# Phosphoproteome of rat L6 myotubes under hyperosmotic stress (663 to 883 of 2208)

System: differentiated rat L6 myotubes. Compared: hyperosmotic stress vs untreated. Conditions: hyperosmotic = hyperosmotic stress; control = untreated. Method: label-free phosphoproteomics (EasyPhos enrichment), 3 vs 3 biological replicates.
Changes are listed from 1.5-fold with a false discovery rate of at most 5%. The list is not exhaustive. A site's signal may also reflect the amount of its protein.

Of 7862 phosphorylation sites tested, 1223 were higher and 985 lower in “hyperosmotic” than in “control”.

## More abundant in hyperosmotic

| gene name | residue | protein id | fold change | same direction in |
| --- | --- | --- | --- | --- |
| Ctnnd1 | S855 | D3ZZZ9 | 3.4-fold | 3/3 |
| Kdm2b | T237 | F1LLW9 | 3.4-fold | 2/2 |
| Septin9 | S42 | Q9QZR6 | 3.4-fold | 3/3 |
| Efs | S301 | B1WBZ1 | 3.4-fold | 3/3 |
| Sh3bp5 | S420 | Q91Y80 | 3.4-fold | 3/3 |
| Scrib | S1315 | D3ZWS0 | 3.4-fold | 3/3 |
| Acly | S454 | P16638 | 3.4-fold | 3/3 |
| Gatad2b | S486 | Q4V8E1 | 3.4-fold | 3/3 |
| Fry | S1876 | A0A0G2K749 | 3.4-fold | 3/3 |
| Znf652 | S601 | A1L1J6 | 3.4-fold | 3/3 |
| Nfib | S265 | O70186 | 3.4-fold | 3/3 |
| Rtn4 | S906 | Q9JK11 | 3.4-fold | 3/3 |
| Crebbp | S2079 | Q6JHU9 | 3.4-fold | 3/3 |
| Tmem63b | S115 | D4A105 | 3.4-fold | 3/3 |
| Cbx3 | S95 | Q5RJK5 | 3.4-fold | 3/3 |
| Scrib | S1555 | D3ZWS0 | 3.4-fold | 3/3 |
| Ahnak2 | S3891 | F1LUD3 | 3.4-fold | 3/3 |
| Vim | S7 | P31000 | 3.4-fold | 3/3 |
| Lmo7 | S1616 | A0A0G2K8R3 | 3.4-fold | 3/3 |
| Dync1li2 | S432 | Q62698 | 3.3-fold | 3/3 |
| Myog | S41 and/or S43 | P20428 | 3.3-fold | 3/3 |
| Dst | S2221 | D3ZC56 | 3.3-fold | 3/3 |
| Sos2 | S1133 and/or S1136 | F1MAI3 | 3.3-fold | 3/3 |
| Eif2s2 | S13 | Q6P685 | 3.3-fold | 2/2 |
| Caprin1 | S304 | Q5M9G3 | 3.3-fold | 3/3 |
| Tmsb4x | S2 | P62329 | 3.3-fold | 3/3 |
| Mycbp2 | S2728 | D4A2D3 | 3.3-fold | 3/3 |
| Rragc | S384 | Q0D2L6 | 3.3-fold | 3/3 |
| Macf1 | S57 | D3ZHV2 | 3.3-fold | 3/3 |
| Ppp1r12b | S502 | D3ZIC4 | 3.3-fold | 3/3 |
| Map1a | S1574 | P34926 | 3.3-fold | 3/3 |
| Ahnak | S2013 | A0A0G2JUA5 | 3.3-fold | 3/3 |
| Nfib | S264 | O70186 | 3.3-fold | 3/3 |
| Ppp1r12b | S505 | D3ZIC4 | 3.3-fold | 2/2 |
| Arhgef18 | S738 | F1LT94 | 3.3-fold | 3/3 |
| Ociad1 | S198 | Q5XIG4 | 3.3-fold | 2/2 |
| Rab40c | S242 | Q6Y2E6 | 3.3-fold | 3/3 |
| Ahnak2 | S2030 | F1LUD3 | 3.3-fold | 3/3 |
| Naca | S1720 | M0R9L0 | 3.3-fold | 3/3 |
| Snx16 | S66 | P57769 | 3.2-fold | 2/2 |
| Map1b | S1315 | P15205 | 3.2-fold | 3/3 |
| Ajuba | S89 | Q5U2Z2 | 3.2-fold | 3/3 |
| Dbndd2 | S117 | Q331S7 | 3.2-fold | 3/3 |
| Mtss2 | S564 | D4A3S6 | 3.2-fold | 3/3 |
| Larp1 | S697 | F1M062 | 3.2-fold | 3/3 |
| Scrib | S1549 | D3ZWS0 | 3.2-fold | 3/3 |
| Tbc1d10b | S647 | D3ZSY8 | 3.2-fold | 3/3 |
| Cirbp | S146 | P60825 | 3.2-fold | 3/3 |
| Lima1 | S737 | F1LR10 | 3.2-fold | 3/3 |
| Xirp1 | S501 | D4ABA9 | 3.2-fold | 3/3 |
| Serbp1 | S63 | Q6AXS5 | 3.2-fold | 2/2 |
| Fxr2 | T413 | B1H2A6 | 3.2-fold | 3/3 |
| Terf2 | S366 | D3ZJF7 | 3.2-fold | 3/3 |
| Sp1 | S7 | Q01714 | 3.2-fold | 3/3 |
| Snx16 | S70 | P57769 | 3.2-fold | 3/3 |
| Dync1li1 | S421 | Q9QXU8 | 3.2-fold | 3/3 |
| Spag9 | S242 | E9PSJ4 | 3.2-fold | 3/3 |
| Ldb3 | S180 | A0A096MJ01 | 3.2-fold | 3/3 |
| Itsn1 | S970 | Q9WVE9 | 3.2-fold | 3/3 |
| Rps6ka5 | S797 | A0A0G2K366 | 3.2-fold | 3/3 |
| Zfp644 | S184 | D4A778 | 3.2-fold | 3/3 |
| Med24 | S871 | Q4V8B3 | 3.2-fold | 3/3 |
| Tjap1 | S204 | D3ZU31 | 3.2-fold | 3/3 |
| CEFIP | S764 | M0RD54 | 3.2-fold | 3/3 |
| Cmtm7 | S5 | D4A768 | 3.2-fold | 2/2 |
| Trip12 | S1069 | F1LP64 | 3.2-fold | 3/3 |
| Q5RKH3 | S147 | Q5RKH3 | 3.2-fold | 3/3 |
| Trak1 | S199 | D4ACC5 | 3.2-fold | 3/3 |
| Gps1 | T459 | P97834 | 3.2-fold | 3/3 |
| Piezo1 | S1851 | Q0KL00 | 3.2-fold | 3/3 |
| Vamp3/Vamp2 | S67 | P63025 | 3.2-fold | 2/2 |
| Jpt1 | S83 | Q6AXU6 | 3.2-fold | 3/3 |
| Arhgap28 | S13 | A0A0G2JWW2 | 3.1-fold | 3/3 |
| Atxn2 | S202 | F1M049 | 3.1-fold | 3/3 |
| Tpr | S2152 | F1MA98 | 3.1-fold | 3/3 |
| Tbc1d4 | S606 and/or S609 | D3ZGN0 | 3.1-fold | 3/3 |
| Jpt1 | S86 | Q6AXU6 | 3.1-fold | 3/3 |
| Cep170 | S832 | D3ZET9 | 3.1-fold | 3/3 |
| Ctnnd1 | S858 | D3ZZZ9 | 3.1-fold | 3/3 |
| Prrc2b | S1148 | D3ZZ51 | 3.1-fold | 3/3 |
| Srl | S331 | F1LWG8 | 3.1-fold | 3/3 |
| Lmna | S637 | P48679 | 3.1-fold | 3/3 |
| Snx17 | S437 | Q6AYS6 | 3.1-fold | 3/3 |
| Snx17 | S440 | Q6AYS6 | 3.1-fold | 3/3 |
| Dennd4a | S1151 | D4A518 | 3.1-fold | 3/3 |
| Naca | S1451 | M0R9L0 | 3.1-fold | 3/3 |
| Sqstm1 | S269 | O08623 | 3.1-fold | 3/3 |
| Myo9a | S1243 | Q9Z1N3 | 3.1-fold | 3/3 |
| Tom1 | S405 | Q5XI21 | 3.1-fold | 3/3 |
| Tpm2 | S283 | P58775 | 3.1-fold | 3/3 |
| Rgcc | S65 | Q9Z2P4 | 3.1-fold | 3/3 |
| Stard13 | S231 | D3ZU63 | 3.1-fold | 3/3 |
| Ppp1r7 | S12 | Q5HZV9 | 3.1-fold | 3/3 |
| Marcks | S163 | P30009 | 3.1-fold | 3/3 |
| Ryr1 | S2840 | F1LMY4 | 3.1-fold | 3/3 |
| Osbpl9 | S164 | A0A0G2K9H3 | 3.1-fold | 3/3 |
| Trip11 | S633 | D4ABD7 | 3.1-fold | 3/3 |
| Arpp19 | S10 | Q712U5 | 3.1-fold | 3/3 |
| Eif5b | S209 | B2GUV7 | 3-fold | 3/3 |
| Srgap3 | S874 | F1M5M9 | 3-fold | 3/3 |
| Arhgef40 | S1079 | A0A0G2JZE7 | 3-fold | 3/3 |
| Synj2 | S1142 | O55207 | 3-fold | 3/3 |
| Iqsec1 | S107 | A0A0G2JUG7 | 3-fold | 3/3 |
| Champ1 | S497 | B5DEG7 | 3-fold | 3/3 |
| Naca | S1617 | M0R9L0 | 3-fold | 3/3 |
| Cavin1 | S169 | P85125 | 3-fold | 3/3 |
| Wwc3 | S478 | M0R8P6 | 3-fold | 3/3 |
| Nfatc3 | S345 | A0A0G2JTY4 | 3-fold | 3/3 |
| Ahnak | S4684 | A0A0G2JUA5 | 3-fold | 3/3 |
| RGD1304567 | S22 | G3V981 | 3-fold | 3/3 |
| Hspb8 | S24 | Q9EPX0 | 3-fold | 3/3 |

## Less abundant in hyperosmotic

| symbol | site | accession | fold change | same direction in |
| --- | --- | --- | --- | --- |
| U2surp | S934 | D3ZAI0 | 3.1-fold | 3/3 |
| Irf2bpl | S203 | Q5EIC4 | 3.1-fold | 3/3 |
| Arhgef6 | S765 | Q5XXR3 | 3.1-fold | 3/3 |
| Arhgef6 | S766 | Q5XXR3 | 3.1-fold | 3/3 |
| Ppp2r5a | S42 | D3ZDI7 | 3.1-fold | 3/3 |
| Lrrfip2 | T136 | Q4V7E8 | 3.1-fold | 3/3 |
| Bcl11b | S420 | H9N1L3 | 3.1-fold | 2/2 |
| Mki67 | S503 | D4A0Y6 | 3.1-fold | 3/3 |
| Carhsp1 | S41 | Q9WU49 | 3.1-fold | 3/3 |
| Frmd6 | S517 | F1LR29 | 3.1-fold | 3/3 |
| Pex19 | S35 | Q9QYU1 | 3.1-fold | 3/3 |
| Pex19 | S39 | Q9QYU1 | 3.1-fold | 3/3 |
| Mast2 | S1185 and/or S1190 | D3ZAR2 | 3-fold | 2/2 |
| Acin1 | S711 | E9PST5 | 3-fold | 3/3 |
| Mier1 | S130 | E9PT68 | 3-fold | 2/2 |
| Zc3h18 | S529 | Q6TQE1 | 3-fold | 3/3 |
| Srrm2 | S1402 and/or S1403 | A0A0G2K2M9 | 3-fold | 2/2 |
| Map1s | S465 | P0C5W1 | 3-fold | 3/3 |
| Hnrnpa1 | S4 | P04256 | 3-fold | 3/3 |
| Map7d1 | S544 | A0A8I5ZM56 | 3-fold | 3/3 |
| Ercc5 | S341 | D3ZTV2 | 3-fold | 3/3 |
| Arfgef2 | S1518 | Q7TSU1 | 3-fold | 3/3 |
| Mcm2 | S9 | D3ZP96 | 3-fold | 3/3 |
| Map3k3 | S340 | B5DF98 | 3-fold | 3/3 |
| Cavin2 | S27 | Q66H98 | 3-fold | 3/3 |
| Akap2 | S31 | Q5U301 | 3-fold | 3/3 |
| Akap2 | S27 | Q5U301 | 3-fold | 3/3 |
| Limd1 | S304 | B5DEH0 | 2.9-fold | 3/3 |
| Prrc2a | S1123 | Q6MG48 | 2.9-fold | 2/2 |
| Tra2b | S264 | P62997 | 2.9-fold | 3/3 |
| Gprc5c | S402 and/or S405 | Q3KRC4 | 2.9-fold | 3/3 |
| Ptpn21 | S377 | Q62728 | 2.9-fold | 3/3 |
| Cdk12 | S273 and/or S275 | Q3MJK5 | 2.9-fold | 3/3 |
| Spp1 | S306 | P08721 | 2.9-fold | 3/3 |
| Eif4enif1 | S74 | D4ACF1 | 2.9-fold | 2/2 |
| Map4k4 | S615 | A0A0G2K7W4 | 2.9-fold | 3/3 |
| Filip1l | T984 | D4A900 | 2.9-fold | 3/3 |
| Ahnak | S5414 | A0A0G2JUA5 | 2.9-fold | 3/3 |
| Ttll12 | S7 | D4A1Q9 | 2.9-fold | 3/3 |
| Srrm2 | S784 and/or T786 | A0A0G2K2M9 | 2.9-fold | 3/3 |
| Fnbp1 | S299 | Q8R511 | 2.9-fold | 2/2 |
| Pcm1 | S687 | A0A0G2K0X1 | 2.9-fold | 3/3 |
| Map4k4 | S951 | A0A0G2K7W4 | 2.9-fold | 3/3 |
| H4f3 | T18 | M0R7B4 | 2.9-fold | 3/3 |
| Arhgap35 | S975 | P81128 | 2.9-fold | 3/3 |
| Ptpn14 | S762 | A0A0G2K2N0 | 2.9-fold | 3/3 |
| Cfl1 | S3 | P45592 | 2.9-fold | 3/3 |
| Gorasp1 | S216 | O35254 | 2.9-fold | 3/3 |
| Gorasp1 | T220 | O35254 | 2.9-fold | 3/3 |
| Plekho2 | S402 | D3Z9K4 | 2.9-fold | 3/3 |
| LOC686349 | T90 | D4A9J4 | 2.9-fold | 2/2 |
| Rad51ap1 | S19 and/or S23 | A1A5P3 | 2.9-fold | 2/2 |
| Mark2 | S390 | O08679 | 2.9-fold | 3/3 |
| Tspan9 | S49 | D4AAV9 | 2.9-fold | 3/3 |
| Gramd1a | S265 | Q3KR56 | 2.8-fold | 2/2 |
| Gramd1a | S269 | Q3KR56 | 2.8-fold | 2/2 |
| Pak1 | S144 | P35465 | 2.8-fold | 3/3 |
| Huwe1 | S1979 | P51593 | 2.8-fold | 3/3 |
| Dlgap4 | S609 | P97839 | 2.8-fold | 3/3 |
| Cep170 | S253 | D3ZET9 | 2.8-fold | 3/3 |
| Srrm1 | S260 | B2RYB3 | 2.8-fold | 3/3 |
| Foxk2 | S235 | D3ZY28 | 2.8-fold | 2/2 |
| Ahnak | T5365 | A0A0G2JUA5 | 2.8-fold | 3/3 |
| Septin7 | T425 | Q9WVC0 | 2.8-fold | 3/3 |
| Polr2a | S1868 | D4A5A6 | 2.8-fold | 3/3 |
| Polr2a | S1864 | D4A5A6 | 2.8-fold | 3/3 |
| Ptpn14 | S593 | A0A0G2K2N0 | 2.8-fold | 3/3 |
| Sltm | S1002 | A0A0G2K904 | 2.8-fold | 3/3 |
| Dock7 | T186 | A0A0G2K3H2 | 2.8-fold | 3/3 |
| Tcof1 | T946 | D4A206 | 2.8-fold | 2/2 |
| Dock5 | S1741 | F1LVA9 | 2.8-fold | 2/2 |
| Cir1 | S426 | Q5U2T8 | 2.8-fold | 2/2 |
| Ybx3 | S52 | Q62764 | 2.8-fold | 3/3 |
| Ptpn14 | S594 | A0A0G2K2N0 | 2.8-fold | 3/3 |
| Frmd6 | S514 | F1LR29 | 2.7-fold | 3/3 |
| Igf2r | S2469 | G3V824 | 2.7-fold | 3/3 |
| Mfap1a | S116 and/or S118 | D4ACM9 | 2.7-fold | 2/2 |
| Arfgef1 | S393 | D4A631 | 2.7-fold | 3/3 |
| Gapvd1 | S1102 | D4A022 | 2.7-fold | 2/2 |
| Vav2 | S704 | A0A0G2K9N2 | 2.7-fold | 2/2 |
| Vav2 | S706 | A0A0G2K9N2 | 2.7-fold | 2/2 |
| Cdc42ep4 | S64 | B1WC33 | 2.7-fold | 3/3 |
| Tpx2 | S121 and/or S125 | D3ZA78 | 2.7-fold | 2/2 |
| Map1b | T1781 | P15205 | 2.7-fold | 3/3 |
| Cep68 | S499 | D3ZZ61 | 2.7-fold | 3/3 |
| Lmna | S620 | P48679 | 2.7-fold | 3/3 |
| Bmp2k | S937 | F1M7M4 | 2.7-fold | 3/3 |
| Pbrm1 | S35 | D3ZT52 | 2.7-fold | 2/2 |
| Bmp2k | S936 | F1M7M4 | 2.7-fold | 3/3 |
| Phf14 | S244 | Q6TXI8 | 2.7-fold | 2/2 |
| Ctnnd1 | S230 | D3ZZZ9 | 2.7-fold | 3/3 |
| Adrm1 | T37 | Q9JMB5 | 2.7-fold | 3/3 |
| Arhgap23 | S352 | F1M2D4 | 2.7-fold | 3/3 |
| Srrm2 | S481 and/or S483 | A0A0G2K2M9 | 2.7-fold | 3/3 |
| Kiaa0232 | S226 | D3ZYT3 | 2.7-fold | 3/3 |
| Sorbs2 | S393 | O35413 | 2.7-fold | 3/3 |
| Sorbs2 | S397 | O35413 | 2.6-fold | 3/3 |
| Nolc1 | T602 | P41777 | 2.6-fold | 3/3 |
| Hsph1 | S558 | Q66HA8 | 2.6-fold | 3/3 |
| Ptpn21 | T578 | Q62728 | 2.6-fold | 3/3 |
| Igf2r | S2474 | G3V824 | 2.6-fold | 3/3 |
| Spag9 | S254 | E9PSJ4 | 2.6-fold | 3/3 |
| Araf | S255 | P14056 | 2.6-fold | 2/2 |
| Cav2 | S20 and/or S23 | Q2IBC5 | 2.6-fold | 3/3 |
| Phf14 | S509 | Q6TXI8 | 2.6-fold | 3/3 |
| Adrm1 | T39 | Q9JMB5 | 2.6-fold | 3/3 |
| Lmna | S626 | P48679 | 2.6-fold | 2/2 |
| Senp6 | S379 | F1LU78 | 2.6-fold | 2/2 |
| Dpysl2 | S518 | P47942 | 2.6-fold | 2/2 |
| Cdk16 | S78 | Q63686 | 2.6-fold | 3/3 |